Title: CCNY – CCNY protein in Bos taurus [A6QQM1]

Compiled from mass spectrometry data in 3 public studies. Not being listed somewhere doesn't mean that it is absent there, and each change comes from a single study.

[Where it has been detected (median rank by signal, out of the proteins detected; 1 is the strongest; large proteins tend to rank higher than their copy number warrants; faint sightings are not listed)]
• submandibular gland	rank 2000 of 3100 (1 study)
• kidney	rank 3600 of 5200 (1 study)

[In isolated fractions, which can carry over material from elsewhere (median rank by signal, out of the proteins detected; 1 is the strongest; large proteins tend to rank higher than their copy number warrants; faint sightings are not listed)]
• rod outer segments, membranes	rank 670 of 2900 (1 study)